Chondroitin sulfate proteoglycan 5a (cspg5a), Danio rerio

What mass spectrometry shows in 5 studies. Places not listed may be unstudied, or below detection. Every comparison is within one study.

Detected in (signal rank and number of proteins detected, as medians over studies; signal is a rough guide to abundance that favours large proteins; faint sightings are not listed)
telencephalon  no. 310 of 700 (1 study)
larva  no. 2800 of 6000 (1 study)
larval trunk  no. 3400 of 5700 (1 study)
embryo  no. 4300 of 7700 (1 study)

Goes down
day 18 (early stationary phase) vs day 7 (mid-exponential phase) [zebrafish PAC2 embryonic cell line cultured cells]: 1.7× (n=3)